Title: dapG, Aspartokinase in Clostridioides difficile

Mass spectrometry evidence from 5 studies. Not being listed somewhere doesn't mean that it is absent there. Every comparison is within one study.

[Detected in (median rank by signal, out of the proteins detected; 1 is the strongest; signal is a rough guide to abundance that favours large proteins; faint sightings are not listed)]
spores — #240 of 1100 (1 study)
cultured cells — #430 of 1600 (3 studies, 330 to 470)
cultured cells (Clostridioides difficile with Agathobacter rectalis) — #580 of 1700 (1 study)

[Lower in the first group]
spores of Clostridioides difficile 630 vs vegetative cells of Clostridioides difficile 630 grown in culture; spores vs vegetative cells: 3.2-fold (n=3)